CCIN Calicin in Homo sapiens [Q13939]

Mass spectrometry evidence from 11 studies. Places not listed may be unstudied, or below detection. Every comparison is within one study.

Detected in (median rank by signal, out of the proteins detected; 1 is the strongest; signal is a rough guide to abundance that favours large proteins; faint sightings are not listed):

  sperm — #150 of 2600 (9 studies, middle half 100 to 270)
  semen — #1100 of 1800 (1 study)
  testis — #3500 of 5700 (1 study)

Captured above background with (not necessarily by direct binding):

  Sid-bait resin pull-downs from human cultured cells; Sid bait pull-down vs resin without bait, monensin-treated cells: quantified only in monensin, Sid (n=3)